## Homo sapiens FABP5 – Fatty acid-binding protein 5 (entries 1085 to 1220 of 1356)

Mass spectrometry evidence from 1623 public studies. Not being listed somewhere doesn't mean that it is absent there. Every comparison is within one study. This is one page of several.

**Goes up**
- albumin-depleted amniotic fluid from pregnant women; about 31-33 weeks vs about 20 weeks of gestation: 3.7× (n=7)
- albumin-depleted amniotic fluid from pregnant women; about 31-33 weeks vs about 26 weeks of gestation: 2.1× (n=7)
- angular gyrus of human brain, sarkosyl-insoluble fraction; Alzheimer's disease vs age-matched controls: 1.6× (n=44)
- primary human brain astrocytes cultured from healthy cortical tissue; SARS-CoV-2 infection vs mock: 1.4× (n=3)
- primary human brain astrocytes cultured from healthy cortical tissue; HIV-1 and SARS-CoV-2 co-infection vs mock: 1.5× (n=3)
- primary B cells isolated from human peripheral blood and cultured; EBV infection (2 days) vs uninfected: 2.3× (n=3)
- primary B cells isolated from human peripheral blood and cultured; EBV infection (4 days) vs uninfected: 4.5× (n=3)
- primary B cells isolated from human peripheral blood and cultured; EBV infection (7 days) vs uninfected: 4.3× (n=3)
- primary B cells isolated from human peripheral blood and cultured; EBV infection (14 days) vs uninfected: 3.6× (n=3)
- primary B cells isolated from human peripheral blood and cultured; EBV infection (28 days) vs uninfected: 2.5× (n=3)
- chromatin fraction of human BLaER1 cells; 24 h after induction vs uninduced, both DMSO vehicle: 1.5× (n=3)
- plasma extracellular vesicles (microvesicles) from human donors; burn injury vs healthy controls: quantified only in burn (n=3)
- blood plasma fractions of elderly patients after depletion of abundant proteins; activated platelet-rich plasma vs platelet-poor plasma: 5.9× (n=32)
- brain tissue from human donors; c9+FTLD-TDP vs healthy control: 1.7× (n=10)
- human C3A hepatocellular carcinoma cells; 3D culture vs 2D culture: 1.9× (n=3)
- human Calu-3 cells; SARS-CoV-2 infection (24 h) vs mock: 2.2× (n=3)
- engineered cardiac microtissues from human embryonic stem cell-derived cardiomyocytes and fibroblasts; hESC-macrophage engraftment vs no macrophages, day 3: 6.2× (n=7)
- engineered cardiac microtissues from human embryonic stem cell-derived cardiomyocytes and fibroblasts; hESC-macrophage engraftment vs no macrophages, day 14: 6.9× (n=9)
- human CD4+ T cells isolated from peripheral blood; anti-CD3/CD28 activation (12 h) vs unstimulated: 2.2× (n=3)
- human cerebral organoids derived from stem cells; day 70 vs day 0 of differentiation: 1.6× (n=4)
- human cerebral organoids derived from stem cells; day 120 vs day 0 of differentiation: 2× (n=4)
- cerebrospinal fluid from human donors; 0.1% blood spike-in vs no blood: 6.1× (n=4)
- cerebrospinal fluid from human donors; 1% blood spike-in vs no blood: 28× (n=4)
- differentiated epithelial cells of human colon organoids grown in vitro vs stem cells of human colon organoids grown in vitro; differentiated cells vs stem cells: 2× (n=3)
- laser-capture microdissected dentate gyrus of human hippocampus; semantic dementia vs non-demented controls: 1.8× (n=15)
- adipocytes differentiated in culture from stromal vascular fraction cells of human subcutaneous adipose tissue; rosiglitazone vs solvent control: 18× (n=7)
- pan-cytokeratin-positive keratinocytes laser-microdissected from FFPE skin biopsies of people; DRESS vs healthy skin: 3.8× (n=5)
- pan-cytokeratin-positive keratinocytes laser-microdissected from FFPE skin biopsies of people; toxic epidermal necrolysis vs healthy skin: 8.1× (n=5)
- secretome of human fallopian tube secretory epithelial cells expanded in culture from tubal tissue; 5 µM clomiphene citrate (24 h) vs untreated: 1.9× (n=3)
- frontal cortex tissue homogenates from human donors; Alzheimer's disease (Braak 4-6) vs non-demented controls (Braak 0-3): 1.6× (n=30)
- frontal cortex tissue homogenates from human donors; cerebral amyloid angiopathy vs non-demented controls (Braak 0-3): 1.5× (n=5)
- human HCT116 colorectal cancer cells; CSC-enriched spheroids in serum-free 3D culture vs adherent parental cells in serum-containing medium: 1.6× (n=3)
- human HDMB03 Group 3 medulloblastoma cells; SMARCA4 knockdown vs control: 5.5× (n=4)
- human induced pluripotent stem cells undergoing hepatogenic differentiation; day 12 of HC3X differentiation vs day 0 undifferentiated: 2.2× (n=4)
- human induced pluripotent stem cells undergoing hepatogenic differentiation; day 20 of HC3X differentiation vs day 0 undifferentiated: 1.8× (n=4)
- hepatic progenitor cells (day 9 of differentiation) derived from human embryonic stem cells; HNF4A DNA-binding domain deletion vs wild type, at day 9: 1.8× (n=4)
- human HT-29 colorectal adenocarcinoma cells; 25 µM mitragynine (24 h) vs DMSO vehicle: 2.3× (n=5)
- day-12 induced neurons derived from human H9 embryonic stem cells; ATG12 knockout vs wild type: 4.4× (n=3)
- human iPSC-derived NGN2-induced glial-free excitatory neurons (igNeurons) differentiated from iPSCs; day 40 neurons vs undifferentiated iPSCs: 1.9× (n=3)
- human induced pluripotent stem cells 201B7 vs human dermal fibroblasts HDF1388 in culture; iPSC 201B7 vs parental dermal fibroblasts: 2.7× (n=3)
- infrarenal abdominal aorta tissue from human adults; aneurysm tissue without thrombus vs control aorta: 2.3× (n=5)
- laser-microdissected inner epidermis (excluding stratum corneum) of human skin biopsies; lesional vs non-lesional skin of psoriasis patients: 4.1× (n=8)
- laser-microdissected inner epidermis (excluding stratum corneum) of human skin biopsies; lesional psoriasis skin vs healthy control skin: 3.8× (n=8)
- decellularized extracellular matrix deposited by iPSC-derived cardiac fibroblasts; pro-fibrotic conditions (no bFGF, higher seeding density) vs control (bFGF): 2.4× (n=3)
- human KOLF2.1J iPSCs differentiated into neurons in culture; day 28 of neuronal differentiation vs undifferentiated iPSCs: 1.5× (n=5)
- human NGN3-inducible iPSC-derived neurons (NGN3m line) differentiated in culture; day 1 vs day 0 of doxycycline-induced NGN3 differentiation: 1.6× (n=3)
- human Ff-I01 iPSCs differentiated into hepatocyte-like cells in 2D culture; day 4 of differentiation vs day 0 iPSCs: 1.6× (n=2)
- human Ff-I01 iPSCs differentiated into hepatocyte-like cells in 2D culture; day 21 of differentiation vs day 0 iPSCs: 2.6× (n=3)
- human K029A melanoma cells; chronic BRAF-inhibitor resistant vs parental, both DMSO-treated: 1.6× (n=3)
- lysosomes isolated by Lyso-IP from human K562 CRISPRi cells (total lysosomal extract); ATP6V1E1 knockdown vs non-targeting control: 1.5× (n=3)
- kidney organoids differentiated from human induced pluripotent stem cells; day 34 vs day 22 of differentiation: 2.6× (n=3)
- liver tissue from patients with hepatocellular carcinoma; hepatocellular carcinoma tumor vs adjacent non-tumor tissue: 3.3× (n=124)
- liver tissue of hepatocellular carcinoma patients; hepatocellular carcinoma tumor vs matched adjacent non-tumor tissue: 3.7× (n=8)
- formalin-fixed paraffin-embedded liver tissue from patients with hepatocellular carcinoma; lymphocyte-rich hepatocellular carcinoma vs adjacent normal tissue: 3.7× (n=13)
- immune cell-depleted cell pellets (tumor, hepatocyte and stromal cells) from liver tissue of patients with hepatocellular carcinoma; hepatocellular carcinoma tumor vs adjacent non-tumorous liver: 2× (n=29)
- RIPA-soluble protein fraction of human liver tissue; severe alcohol-related hepatitis vs healthy liver: 8.1× (n=11)
- RIPA-soluble protein fraction of human liver tissue; alcohol-related cirrhosis vs healthy liver: 2.8× (n=11)
- RIPA-soluble protein fraction of human liver tissue; severe alcohol-related hepatitis vs alcohol-related cirrhosis: 2.6× (n=12)
- early-stage non-small cell lung cancer tumours; squamous cell carcinoma vs adenocarcinoma: 1.5× (n=32)
- primary non-small cell lung tumours from patients; squamous cell carcinoma vs adenocarcinoma: 2.7× (n=24)
- laser-microdissected cells from FFPE lymph node tissue of a patient with composite lymphoma; classical Hodgkin lymphoma cells vs germinal centre B cells: 3.1× (n=4, technical repeats)
- laser-microdissected cells from FFPE lymph node tissue of a patient with composite lymphoma; classical Hodgkin lymphoma cells vs small lymphocytic lymphoma cells: 2.7× (n=4, technical repeats)
- monocyte-derived myeloid cells from healthy human blood donors vs monocytes from healthy human blood donors; M1 macrophages vs monocytes: 6.2× (n=3)
- monocyte-derived myeloid cells from healthy human blood donors vs monocytes from healthy human blood donors; M2 macrophages vs monocytes: 8.3× (n=3)
- IL-2 expanded human MAIT cells isolated from blood and cultured; stimulation (anti-CD3/CD28, IL-12, IL-18, 18 h) vs IL-2 only: 1.5× (n=4)
- human MCF-7 breast cancer cells; FGF2 (24 h) vs control: 2.1× (n=3)
- human MCF-7 breast cancer cells; FGF4 (24 h) vs control: 2× (n=3)
- human MHH-ES-1 Ewing sarcoma cells with doxycycline-inducible EWSR1-FLI1 shRNA; doxycycline-induced EWSR1-FLI1 knockdown vs untreated: 3.1× (n=3)
- primary human myotubes differentiated in culture from skeletal muscle myoblasts in serum-free medium; IGF1 supplementation vs none, day 5 of differentiation: 2.1× (n=4)
- chromatin-enriched fraction of human H9 naive pluripotent stem cells; DNMT3L knockout vs wild type: 1.5× (n=3)
- human NCI-H1944 lung adenocarcinoma cells; IFN-γ (24 h) vs no IFN-γ, both with negative control siRNA: 1.4× (n=3)
- iPSC-derived neural stem cells from human donors; 3D neurosphere culture vs 2D monolayer culture: 1.4× (n=5)
- hSYN1::dTomato-positive cells FACS-sorted from telencephalic organoids grown from human H9 dual reporter stem cells; day 120 vs day 40 in hSYN1::dTomato+ neurons: 1.7× (n=3)
- pancreatic cells differentiated in vitro from human embryonic stem cell line HUES8; day 59 duct-like organoids vs day 13 pancreatic progenitors: 1.6× (n=3)
- patient-derived glioblastoma cell lines grown as neurospheres; CHI3L1 overexpression vs empty vector: quantified only in CHI3L1 overexpression (n=5)
- human PC3 prostate cancer cells vs human RWPE-1 benign prostate epithelial cells; PC3 prostate cancer cells vs benign RWPE-1 cells, both in MEM: 2.2× (n=3)
- human erythrocytes isolated from peripheral blood vs human circulating reticulocytes isolated from peripheral blood; erythrocytes vs circulating reticulocytes: 2.2× (n=4)
- hemoglobin-depleted erythrocyte ghosts from human donor blood; blood frozen at -80 °C for 21 days vs fresh, ghosts: 11× (n=3)
- erythrocyte membrane vesicles from human donor erythrocytes, purified by ultracentrifugation on a citrate cushion; blood frozen at -80 °C for 21 days vs fresh, ultracentrifuged vesicles: 14× (n=3)
- human induced pluripotent stem cell-derived retinal pigment epithelium monolayers; 12 h after enzymatic dissociation vs undissociated monolayer: 1.4× (n=3)
- human induced pluripotent stem cell-derived retinal pigment epithelium monolayers; 48 h after enzymatic dissociation vs undissociated monolayer: 1.5× (n=3)
- human RPE1 cells arrested in G1 with palbociclib; palbociclib alone (enlarged) vs palbociclib plus Torin1 for 6 days: 1.4× (n=3)
- human RPE1 cells arrested in G1 with palbociclib; enlarged cells vs contact-inhibited cells, both in palbociclib for 6 days: 1.3× (n=3)
- stimulated whole saliva pooled from healthy adult volunteers; 0.45 um filtration vs non-processed: 2.7× (n=3)
- skin biopsies of human volunteers and psoriasis patients; psoriatic lesional skin vs healthy skin: 17× (n=5)
- skin biopsies of human volunteers and psoriasis patients; lesional vs normally looking skin of psoriasis patients: 11× (n=5)
- full-thickness skin biopsies from leg wounds of healthy older adults; 7 days after wounding vs 1 day after wounding: 1.7× (n=14)
- human SNU475 hepatocarcinoma cells; PRDX6 knockout vs wild type: 2.3× (n=4)
- sputum of people with cystic fibrosis; ELX/TEZ/IVA treatment vs baseline before treatment: 2.6× (n=23)
- postoperative abdominal drain fluid from patients after pancreatic surgery; postoperative leakage vs no leakage, day 3 after surgery: 1.9× (n=14)
- intact dorsal forebrain-enriched telencephalic organoids grown from human H9 embryonic stem cells; day 60 vs day 40: 1.5× (n=3)
- laser-microdissected grey matter of temporal cortex from human post-mortem brain; semantic dementia vs non-demented controls: 2× (n=22)
- post-mortem middle temporal lobe grey matter from human donors; early-onset Alzheimer's disease vs age-matched cognitively unimpaired younger controls: 3.4× (n=11)
- human wild-type THP-1 cells; PMA (24 h) vs untreated: 2.5× (n=4)
- culture supernatant of human THP-1 cells; TNF plus cycloheximide (24 h) vs before treatment: 3.5× (n=4)
- PMA-differentiated human THP-1 macrophages vs human THP-1 cells; PMA-differentiated M0 macrophages vs undifferentiated THP-1 monocytes: 2.7× (n=3)
- tumour interstitial fluid from human skin tumour biopsies; squamous cell carcinoma vs basal cell carcinoma: 10× (n=7)
- human U-2 OS osteosarcoma cells; 32 °C vs 37 °C in non-silencing control cells: 1.6× (n=4)
- urine of adult people; CKD stage 5 vs CKD stage 1: 14× (n=9)
- tissue-engineered human veins; reconditioning with whole blood vs decellularized: 1.4× (n=15)

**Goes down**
- human A375 melanoma cells; TYW2 knockout vs wild type: 1.7× (n=6)
- ascending colon biopsies from pediatric patients; Crohn's disease affected area vs control: 1.9× (n=32)
- ascending colon biopsies from pediatric patients; ulcerative colitis affected area vs control: 2.1× (n=30)
- human ASC/TERT1 adipose-derived mesenchymal stem cells carrying an empty vector; osteogenic induction for 14 days vs growth medium (day 0), mock control cells: 4.5× (n=3)
- human ASC/TERT1 adipose-derived mesenchymal stem cells carrying a control shRNA vector; osteogenic induction for 14 days vs growth medium (day 0), control shRNA cells: 2.5× (n=3)
- blood plasma from adult human patients with a rare dermatological genetic disease vs blood plasma from adult human control patients; rare dermatological genetic disease patients vs control patients: 3.6× (n=5)
- human bone marrow reticulocytes vs human circulating reticulocytes isolated from peripheral blood; bone marrow (immature) reticulocytes vs circulating reticulocytes: 2.3× (n=4)
- surgically resected breast tissue from patients with triple-negative breast cancer; triple-negative breast tumor vs matched adjacent non-tumor tissue: 1.7× (n=9)
- primary normal human bronchial epithelial cells (NHBE) grown in culture; SARS-CoV-2 infection vs mock, both vehicle-treated: 2.1× (n=6)
- chondrocytes freshly isolated from knee cartilage of people with osteoarthritis; high-grade (degraded) vs low-grade (intact) cartilage from the same patients: 1.4× (n=68)
- chronically stimulated human primary CD8+ T cells expanded in culture; TWS119 (7 µmol/L) vs DMSO: 1.6× (n=3)
- human CHLA-25 Ewing sarcoma cells with doxycycline-inducible EWSR1-ERG shRNA; doxycycline-induced EWSR1-ERG knockdown vs untreated: 1.8× (n=3)
- formalin-fixed paraffin-embedded tissue from colorectal cancer patients; primary colorectal cancer tumour vs normal colon tissue: 1.6× (n=16)
- primary human coronary artery endothelial cells cultured for 7 days; 1% O2 vs 20% O2 for 7 days: 1.7× (n=5)
- cortical neurons differentiated from human induced pluripotent stem cells vs neural progenitor cells differentiated from human induced pluripotent stem cells; neurons vs neural progenitor cells: 2.5× (n=6)
- cultured human cells; FBL knockdown vs scrambled control, 96 h: 1.4× (n=3)
- human neocortex-derived neuroepithelial stem cell cultures; 30 days of differentiation vs undifferentiated stem cells: 4.4× (n=3)
- human neocortex-derived neuroepithelial stem cell cultures; 60 days of differentiation vs undifferentiated stem cells: 3.8× (n=3)
- human neocortex-derived neuroepithelial stem cell cultures; 90 days of differentiation vs undifferentiated stem cells: 3× (n=3)
- human neocortex-derived neuroepithelial stem cell cultures; 120 days of differentiation vs undifferentiated stem cells: 5.7× (n=2)
- embryoid bodies differentiated from human hi12 iPSCs vs human hi12 induced pluripotent stem cells; embryoid bodies vs iPSCs: 1.3× (n=3)
- primary normal human epidermal keratinocytes (NHEK) expanded in culture; UVA irradiation (7 days) vs unirradiated: 2.3× (n=3)
- FACS-sorted erythroid cells from in vitro differentiation of human CD34+ hematopoietic stem and progenitor cells; late basophilic stage vs proerythroblast/early basophilic stage: 1.6× (n=4)
- FACS-sorted erythroid cells from in vitro differentiation of human CD34+ hematopoietic stem and progenitor cells; polychromatophilic stage vs late basophilic stage: 1.8× (n=4)
- esophageal biopsies from people; active eosinophilic esophagitis vs controls without active disease: 2.9× (n=15)
- esophageal biopsies from humans; Barrett's esophagus vs normal esophagus: 8.3× (n=5)
- culture medium of human HaCaT keratinocytes; V8 protease (24 h) vs vehicle control: 6.1× (n=5)
- human HEK293T cells; chronic heat stress 39 °C for 1 day vs 37 °C, wild type: 1.5× (n=3)
- human HEK293T cells; chronic heat stress 39 °C for 4 days vs 37 °C, wild type: 1.6× (n=3)
- human HEK293T cells; NDUFS6 knockout vs wild type: 1.7× (n=3)
- human HEK293T cells; MG132 vs DMSO in complete medium: 1.8× (n=4)
- human HEK293T cells; MG132 vs DMSO in cysteine-free medium: 1.9× (n=4)
- human hematopoietic stem cells cultured ex vivo; day 11 vs day 7 of culture: 3.8× (n=4)
- 3D spheroids of primary human hepatocytes; serum-free substitute vs fetal bovine serum at seeding, 1 week culture: quantified only in FBS week 1 (n=4)
- 3D spheroids of primary human hepatocytes; serum-free substitute vs fetal bovine serum at seeding, 2 weeks culture: 12× (n=4)
- 3D spheroids of primary human hepatocytes; serum-free substitute vs fetal bovine serum at seeding, 3 weeks culture: 11× (n=4)